# CHLRE_09g394510v5 – CBM20 domain-containing protein, Chlamydomonas reinhardtii

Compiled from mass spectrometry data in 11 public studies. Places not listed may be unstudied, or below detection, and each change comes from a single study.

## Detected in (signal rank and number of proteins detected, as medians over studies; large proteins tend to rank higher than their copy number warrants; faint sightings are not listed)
  cultured cells [rank 1800 of 3300 (8 studies, middle half 1600 to 2700)]

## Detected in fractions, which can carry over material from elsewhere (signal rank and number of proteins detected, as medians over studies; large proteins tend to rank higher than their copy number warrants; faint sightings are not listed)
  cultured cells, nucleus [rank 45 of 460 (1 study)]

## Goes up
  very low CO2 (24 h) vs high CO2, in wild type [Chlamydomonas reinhardtii CC-4349 cells grown photoautotrophically]: 3.3× (n=6)

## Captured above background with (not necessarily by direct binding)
  uL5c-HA pull-down vs untagged control, both after 180 min at 40 °C [anti-HA pull-downs of plastid ribosomes (uL5c-HA) from Chlamydomonas reinhardtii CC-1690 cells vs anti-HA pull-downs from Chlamydomonas reinhardtii CC-1690 cells without HA-tagged protein]: quantified only in L5-HA 180 min heat (n=3)